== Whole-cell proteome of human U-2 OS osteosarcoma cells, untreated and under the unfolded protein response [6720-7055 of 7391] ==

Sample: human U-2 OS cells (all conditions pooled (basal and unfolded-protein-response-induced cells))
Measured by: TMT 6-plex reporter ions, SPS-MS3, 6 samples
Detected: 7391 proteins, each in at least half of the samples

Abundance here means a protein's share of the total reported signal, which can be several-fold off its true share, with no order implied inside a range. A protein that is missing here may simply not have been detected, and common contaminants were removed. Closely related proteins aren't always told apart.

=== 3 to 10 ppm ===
AASDH – Beta-alanine-activating enzyme
ABHD17B – Alpha/beta hydrolase domain-containing protein 17B
ACAD11 – Acyl-CoA dehydrogenase family member 11
ACADL – Long-chain specific acyl-CoA dehydrogenase, mitochondrial
ACOT11 – Acyl-coenzyme A thioesterase 11
ADARB1 – Double-stranded RNA-specific editase 1
ADCY3 – Adenylate cyclase type 3
AFAP1 – Actin filament-associated protein 1
ANKRD49 – Ankyrin repeat domain-containing protein 49
ANKS3 – Ankyrin repeat and SAM domain-containing protein 3
APBA3 – Amyloid-beta A4 precursor protein-binding family A member 3
ARL15 – ADP-ribosylation factor-like protein 15
ARL6 – ADP-ribosylation factor-like protein 6
ATXN1 – Ataxin-1
BBS1 – BBSome complex member BBS1
BCL7B – B-cell CLL/lymphoma 7 protein family member B
BDH1 – D-beta-hydroxybutyrate dehydrogenase, mitochondrial
BHLHE41 – Class E basic helix-loop-helix protein 41
BLOC1S1 – Biogenesis of lysosome-related organelles complex 1 subunit 1
BLOC1S3 – Biogenesis of lysosome-related organelles complex 1 subunit 3
BMPR2 – Bone morphogenetic protein receptor type-2
BRPF3 – Bromodomain and PHD finger-containing protein 3
BTBD2 – BTB/POZ domain-containing protein 2
C2CD2L – Phospholipid transfer protein C2CD2L
CABLES2 – CDK5 and ABL1 enzyme substrate 2
CACHD1 – VWFA and cache domain-containing protein 1
CBLB – E3 ubiquitin-protein ligase CBL-B
CCNT2 – Cyclin-T2
CD70 – CD70 antigen
CDC25B – M-phase inducer phosphatase 2
CDKN2C – Cyclin-dependent kinase 4 inhibitor C
CEP104 – Centrosomal protein of 104 kDa
CEP83 – Centrosomal protein of 83 kDa
CFAP410 – Cilia- and flagella-associated protein 410
CGNL1 – Cingulin-like protein 1
CHKB – Choline/ethanolamine kinase
CHST3 – Carbohydrate sulfotransferase 3
CHST6 – Carbohydrate sulfotransferase 6
CHSY1 – Chondroitin sulfate synthase 1
CISD3 – CDGSH iron-sulfur domain-containing protein 3, mitochondrial
CLDN4 – Claudin-4
CLYBL – Citramalyl-CoA lyase, mitochondrial
COBL – Protein cordon-bleu
COL3A1 – Collagen alpha-1(III) chain
CSPP1 – Centrosome and spindle pole-associated protein 1
CYP4F11 – Cytochrome P450 4F11
D2HGDH – D-2-hydroxyglutarate dehydrogenase, mitochondrial
DDX19B – ATP-dependent RNA helicase DDX19B
DDX59 – Probable ATP-dependent RNA helicase DDX59
DHTKD1 – 2-oxoadipate dehydrogenase complex component E1
DNAJA4 – DnaJ homolog subfamily A member 4
DNAJC14 – DnaJ homolog subfamily C member 14
DYNC2H1 – Cytoplasmic dynein 2 heavy chain 1
DYRK1A – Dual specificity tyrosine-phosphorylation-regulated kinase 1A
EI24 – Etoposide-induced protein 2.4 homolog
EPDR1 – Mammalian ependymin-related protein 1
ETS1 – Protein C-ets-1
EXO1 – Exonuclease 1
FAM161A – Protein FAM161A
FAM234A – Protein FAM234A
FAM3A – Protein FAM3A
FANCB – Fanconi anemia group B protein
FAP – Prolyl endopeptidase FAP
FARP1 – FERM, ARHGEF and pleckstrin domain-containing protein 1
FARS2 – Phenylalanine--tRNA ligase, mitochondrial
FBRS – Probable fibrosin-1
FEZ2 – Fasciculation and elongation protein zeta-2
FLVCR1 – Choline/ethanolamine transporter FLVCR1
GAB1 – GRB2-associated-binding protein 1
GATA4 – Transcription factor GATA-4
GFOD2 – Glucose-fructose oxidoreductase domain-containing protein 2
GJC1 – Gap junction gamma-1 protein
GK – Glycerol kinase
GNAZ – Guanine nucleotide-binding protein G(z) subunit alpha
GNPTAB – N-acetylglucosamine-1-phosphotransferase subunits alpha/beta
GPAM – Glycerol-3-phosphate acyltransferase 1, mitochondrial
GPAT2 – Glycerol-3-phosphate acyltransferase 2, mitochondrial
GTPBP6 – Putative GTP-binding protein 6
HAPLN3 – Hyaluronan and proteoglycan link protein 3
HSD17B7 – 3-keto-steroid reductase/17-beta-hydroxysteroid dehydrogenase 7
ICE1 – Little elongation complex subunit 1
ICE2 – Little elongation complex subunit 2
IGSF8 – Immunoglobulin superfamily member 8
INO80B – INO80 complex subunit B
INPP4B – Inositol polyphosphate 4-phosphatase type II
ITFG1 – T-cell immunomodulatory protein
ITGBL1 – Integrin beta-like protein 1
JAM2 – Junctional adhesion molecule B
KALRN – Kalirin
KAZN – Kazrin
KBTBD11 – Kelch repeat and BTB domain-containing protein 11
KIF21B – Kinesin-like protein KIF21B
KLF13 – Krueppel-like factor 13
KLHDC3 – Kelch domain-containing protein 3
KLHL36 – Kelch-like protein 36
LARP6 – La-related protein 6
LAT – Linker for activation of T-cells family member 1
LAT2 – Linker for activation of T-cells family member 2
LRRC57 – Leucine-rich repeat-containing protein 57
MAGEA12 – Melanoma-associated antigen 12
MAP3K1 – Mitogen-activated protein kinase kinase kinase 1
MAPT – Microtubule-associated protein tau
MAST3 – Microtubule-associated serine/threonine-protein kinase 3
MBTD1 – MBT domain-containing protein 1
MBTPS1 – Membrane-bound transcription factor site-1 protease
MECOM – Histone-lysine N-methyltransferase MECOM
MEF2A – Myocyte-specific enhancer factor 2A
MET – Hepatocyte growth factor receptor
MIGA2 – Mitoguardin 2
MPHOSPH9 – M-phase phosphoprotein 9
MRPL42 – Large ribosomal subunit protein mL42
NAA80 – N-alpha-acetyltransferase 80
NBEA – Neurobeachin
NCOA4 – Nuclear receptor coactivator 4
NEK4 – Serine/threonine-protein kinase Nek4
NEMP2 – Nuclear envelope integral membrane protein 2
NHSL1 – NHS-like protein 1
NKAPD1 – Uncharacterized protein NKAPD1
OFD1 – Centriole and centriolar satellite protein OFD1
PARS2 – Probable proline--tRNA ligase, mitochondrial
PDCD7 – Programmed cell death protein 7
PDK3 – [Pyruvate dehydrogenase (acetyl-transferring)] kinase isozyme 3, mitochondrial
PDRG1 – p53 and DNA damage-regulated protein 1
PGGHG – Protein-glucosylgalactosylhydroxylysine glucosidase
PGGT1B – Geranylgeranyl transferase type-1 subunit beta
PIK3AP1 – Phosphoinositide 3-kinase adapter protein 1
PLEKHA1 – Pleckstrin homology domain-containing family A member 1
PLEKHA8 – Pleckstrin homology domain-containing family A member 8
PLEKHM1 – Pleckstrin homology domain-containing family M member 1
PMS2CL – Protein PMS2CL
PNPLA2 – Patatin-like phospholipase domain-containing protein 2
PNPLA8 – Calcium-independent phospholipase A2-gamma
POLG2 – DNA polymerase subunit gamma-2
POLL – DNA polymerase lambda
PRKCE – Protein kinase C epsilon type
PRR36 – Proline-rich protein 36
PTPMT1 – Phosphatidylglycerophosphatase and protein-tyrosine phosphatase 1
PTPN21 – Tyrosine-protein phosphatase non-receptor type 21
PUSL1 – tRNA pseudouridine synthase-like 1
RFXAP – Regulatory factor X-associated protein
RIC8B – Chaperone Ric-8B
RNF34 – E3 ubiquitin-protein ligase RNF34
RNF5 – E3 ubiquitin-protein ligase RNF5
RPP14 – Ribonuclease P protein subunit p14
RSAD1 – Radical S-adenosyl methionine domain-containing protein 1, mitochondrial
RTKN – Rhotekin
RTL8A – Retrotransposon Gag-like protein 8A
RYR2 – Ryanodine receptor 2
SELENON – Selenoprotein N
SH3RF3 – E3 ubiquitin-protein ligase SH3RF3
SHROOM2 – Protein Shroom2
SIK3 – Serine/threonine-protein kinase SIK3
SIRT3 – NAD-dependent protein deacetylase sirtuin-3, mitochondrial
SIRT7 – NAD-dependent protein deacetylase sirtuin-7
SLC16A7 – Monocarboxylate transporter 2
SLX4IP – Protein SLX4IP
SMARCD3 – SWI/SNF-related matrix-associated actin-dependent regulator of chromatin subfamily D member 3
SNAP47 – Synaptosomal-associated protein 47
SPCS1 – Signal peptidase complex subunit 1
SPIN3 – Spindlin-3
STARD3 – StAR-related lipid transfer protein 3
STRADA – STE20-related kinase adapter protein alpha
SYNGR3 – Synaptogyrin-3
TAF11 – Transcription initiation factor TFIID subunit 11
TAF1A – TATA box-binding protein-associated factor RNA polymerase I subunit A
TAF9B – Transcription initiation factor TFIID subunit 9B
TDRP – Testis development-related protein
TEAD3 – Transcriptional enhancer factor TEF-5
TEX2 – Testis-expressed protein 2
TFPT – TCF3 fusion partner
THEM4 – Acyl-coenzyme A thioesterase THEM4
TIAM1 – Rho guanine nucleotide exchange factor TIAM1
TOMM20 – Mitochondrial import receptor subunit TOM20 homolog
TRAPPC10 – Trafficking protein particle complex subunit 10
TRIM22 – E3 ubiquitin-protein ligase TRIM22
TRPC4AP – Short transient receptor potential channel 4-associated protein
TUB – Tubby protein homolog
TUBB8 – Tubulin beta-8 chain
TULP3 – Tubby-related protein 3
TYK2 – Non-receptor tyrosine-protein kinase TYK2
UBA7 – Ubiquitin-like modifier-activating enzyme 7
USP20 – Ubiquitin carboxyl-terminal hydrolase 20
WDR5B – WD repeat-containing protein 5B
XYLT2 – Xylosyltransferase 2
YPEL5 – Protein yippee-like 5
ZFAND3 – AN1-type zinc finger protein 3
ZFHX3 – Zinc finger homeobox protein 3
ZNF106 – Zinc finger protein 106
ZNF239 – Zinc finger protein 239
ZNF32 – Zinc finger protein 32
ZNF48 – Zinc finger protein 48
ZNF496 – Zinc finger protein 496
ZNF646 – Zinc finger protein 646
ZNF696 – Zinc finger protein 696
ZNF701 – Zinc finger protein 701
ZNF740 – Zinc finger protein 740
ZNF827 – Zinc finger protein 827
ZZZ3 – ZZ-type zinc finger-containing protein 3

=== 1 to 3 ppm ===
ABCG1 – ATP-binding cassette sub-family G member 1
ACOT2 – Acyl-coenzyme A thioesterase 2, mitochondrial
ACOT4 – Peroxisomal succinyl-coenzyme A thioesterase
ADCY9 – Adenylate cyclase type 9
ADIPOR1 – Adiponectin receptor protein 1
AMER1 – APC membrane recruitment protein 1
ANK3 – Ankyrin-3
ARHGEF35 – Rho guanine nucleotide exchange factor 35
ATP9A – Probable phospholipid-transporting ATPase IIA
AURKC – Aurora kinase C
BACC1 – BPTF-associated chromatin complex component 1
BCORL1 – BCL-6 corepressor-like protein 1
C16orf87 – UPF0547 protein C16orf87
C1orf43 – Protein C1orf43
C8orf76 – Uncharacterized protein C8orf76
CA12 – Carbonic anhydrase 12
CCDC8 – Coiled-coil domain-containing protein 8
CCDC82 – Coiled-coil domain-containing protein 82
CCNDBP1 – Cyclin-D1-binding protein 1
CCP110 – Centriolar coiled-coil protein of 110 kDa
CDC42EP3 – Cdc42 effector protein 3
CDH11 – Cadherin-11
CELSR2 – Cadherin EGF LAG seven-pass G-type receptor 2
CEP120 – Centrosomal protein of 120 kDa
CFAP298 – Cilia- and flagella-associated protein 298
COL5A3 – Collagen alpha-3(V) chain
COQ4 – Ubiquinone biosynthesis protein COQ4 homolog, mitochondrial
CRYBB1 – Beta-crystallin B1
CYLD – Ubiquitin carboxyl-terminal hydrolase CYLD
DCBLD1 – Discoidin, CUB and LCCL domain-containing protein 1
DCLK1 – Serine/threonine-protein kinase DCLK1
DDX11L8 – Putative ATP-dependent DNA helicase DDX11-like protein 8
DECR2 – Peroxisomal 2,4-dienoyl-CoA reductase [(3E)-enoyl-CoA-producing]
DGCR2 – Integral membrane protein DGCR2/IDD
DMWD – Dystrophia myotonica WD repeat-containing protein
DNAJC25 – DnaJ homolog subfamily C member 25
DOP1B – Protein DOP1B
DPF1 – Zinc finger protein neuro-d4
DTX3 – Probable E3 ubiquitin-protein ligase DTX3
EAPP – E2F-associated phosphoprotein
EID1 – EP300-interacting inhibitor of differentiation 1
EPC2 – Enhancer of polycomb homolog 2
EPHA4 – Ephrin type-A receptor 4
F13A1 – Coagulation factor XIII A chain
FAM171A2 – Protein FAM171A2
FAM234B – Protein FAM234B
FAS – Tumor necrosis factor receptor superfamily member 6
FGFR4 – Fibroblast growth factor receptor 4
FSD1 – Fibronectin type III and SPRY domain-containing protein 1
FUT11 – GDP-fucose protein O-fucosyltransferase 4
GJA1 – Gap junction alpha-1 protein
GOLGA6L6 – Golgin subfamily A member 6-like protein 6
GORASP1 – Golgi reassembly-stacking protein 1
HEXIM2 – Protein HEXIM2
IFI30 – Gamma-interferon-inducible lysosomal thiol reductase
INPP5B – Type II inositol 1,4,5-trisphosphate 5-phosphatase
ITGA1 – Integrin alpha-1
ITGB4 – Integrin beta-4
JMJD4 – 2-oxoglutarate and iron-dependent oxygenase JMJD4
KAT5 – Histone acetyltransferase KAT5
KCNK1 – Potassium channel subfamily K member 1
KIAA0586 – Protein TALPID3
KPTN – KICSTOR complex protein kaptin
LAMTOR2 – Ragulator complex protein LAMTOR2
LPIN3 – Phosphatidate phosphatase LPIN3
LRR1 – Leucine-rich repeat protein 1
LZTS1 – Leucine zipper putative tumor suppressor 1
MAP3K11 – Mitogen-activated protein kinase kinase kinase 11
MARS2 – Methionine--tRNA ligase, mitochondrial
MCRIP2 – MAPK regulated corepressor interacting protein 2
MNT – Max-binding protein MNT
MPND – MPN domain-containing protein
MT1E – Metallothionein-1E
NEK1 – Serine/threonine-protein kinase Nek1
NPAT – Protein NPAT
OLFML3 – Olfactomedin-like protein 3
OSBP2 – Oxysterol-binding protein 2
PAOX – Peroxisomal N(1)-acetyl-spermine/spermidine oxidase
PCGF2 – Polycomb group RING finger protein 2
PHLPP2 – PH domain leucine-rich repeat-containing protein phosphatase 2
PIMREG – Protein PIMREG
PIP4P1 – Type 1 phosphatidylinositol 4,5-bisphosphate 4-phosphatase
PITPNM1 – Membrane-associated phosphatidylinositol transfer protein 1
PKD2 – Polycystin-2
PLEKHH3 – Pleckstrin homology domain-containing family H member 3
PMS2P11 – Putative postmeiotic segregation increased 2-like protein 11
PNMA6A – Paraneoplastic antigen-like protein 6A
PPIP5K1 – Inositol hexakisphosphate and diphosphoinositol-pentakisphosphate kinase 1
PPM1E – Protein phosphatase 1E
PPP1R9A – Neurabin-1
PPRC1 – Peroxisome proliferator-activated receptor gamma coactivator-related protein 1
PRMT9 – Protein arginine N-methyltransferase 9
PSEN2 – Presenilin-2
PTP4A1 – Protein tyrosine phosphatase type IVA 1
RADX – RPA-related protein RADX
RALGAPA1 – Ral GTPase-activating protein subunit alpha-1
RIDA – 2-iminobutanoate/2-iminopropanoate deaminase
ROR1 – Inactive tyrosine-protein kinase transmembrane receptor ROR1
RPP21 – Ribonuclease P protein subunit p21
RUNX2 – Runt-related transcription factor 2
RUSC2 – AP-4 complex accessory subunit RUSC2
SAGE1 – Sarcoma antigen 1
SCAMP1 – Secretory carrier-associated membrane protein 1
SDC1 – Syndecan-1
SEC61A2 – Protein transport protein Sec61 subunit alpha isoform 2
SECISBP2L – Selenocysteine insertion sequence-binding protein 2-like
SEMA3E – Semaphorin-3E
SENP7 – Sentrin-specific protease 7
SFMBT1 – Scm-like with four MBT domains protein 1
SH3RF1 – E3 ubiquitin-protein ligase SH3RF1
SNAPC1 – snRNA-activating protein complex subunit 1
SNRNP35 – U11/U12 small nuclear ribonucleoprotein 35 kDa protein
SPIN2B – Spindlin-2B
STK35 – Serine/threonine-protein kinase 35
TBC1D12 – TBC1 domain family member 12
TEPSIN – AP-4 complex accessory subunit Tepsin
TGDS – dTDP-D-glucose 4,6-dehydratase
THAP4 – Peroxynitrite isomerase THAP4
TIMP2 – Metalloproteinase inhibitor 2
TMEM126B – Complex I assembly factor TMEM126B, mitochondrial
TMEM179B – Transmembrane protein 179B
TMEM181 – Transmembrane protein 181
TMEM63A – Mechanosensitive cation channel TMEM63A
TNFAIP2 – Tumor necrosis factor alpha-induced protein 2
TRIM38 – E3 ubiquitin-protein ligase TRIM38
TSSK3 – Testis-specific serine/threonine-protein kinase 3
TTC39B – Tetratricopeptide repeat protein 39B
UBE2G2 – Ubiquitin-conjugating enzyme E2 G2
USP35 – Ubiquitin carboxyl-terminal hydrolase 35
VCF1 – Protein VCF1
VEZT – Vezatin
WRAP73 – WD repeat-containing protein WRAP73
XPR1 – Solute carrier family 53 member 1
ZC4H2 – Zinc finger C4H2 domain-containing protein
ZDHHC6 – Palmitoyltransferase ZDHHC6
ZFP64 – Zinc finger protein 64
ZNF813 – Zinc finger protein 813
ZXDC – Zinc finger protein ZXDC